== Rattus norvegicus Membrane-associated ring finger (C3HC4) 5 (March5) ==

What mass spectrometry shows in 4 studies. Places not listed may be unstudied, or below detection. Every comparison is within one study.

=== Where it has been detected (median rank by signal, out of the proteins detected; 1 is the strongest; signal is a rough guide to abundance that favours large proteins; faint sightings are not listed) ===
- Sertoli cells: #1500 of 4400 (1 study)
- spermatids: #2300 of 4200 (1 study)
- PC12 cells: #2200 of 3600 (1 study)
- spermatocytes: #2600 of 4300 (1 study)
- heart: #4200 of 6700 (1 study)
- neurointermediate lobe of pituitary: #4600 of 7000 (1 study)